adob, 2-aminoethanethiol (Cysteamine) dioxygenase B, Danio rerio

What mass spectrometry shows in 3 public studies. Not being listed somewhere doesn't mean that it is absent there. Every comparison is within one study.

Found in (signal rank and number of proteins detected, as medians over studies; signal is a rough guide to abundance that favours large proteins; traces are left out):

• ventricle	rank 2100 of 5000 (1 study)
• atrium	rank 2300 of 5300 (1 study)
• liver	rank 2800 of 5200 (1 study)

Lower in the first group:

• day 18 (early stationary phase) vs day 7 (mid-exponential phase), in zebrafish PAC2 embryonic cell line cultured cells: 1.6-fold (n=3)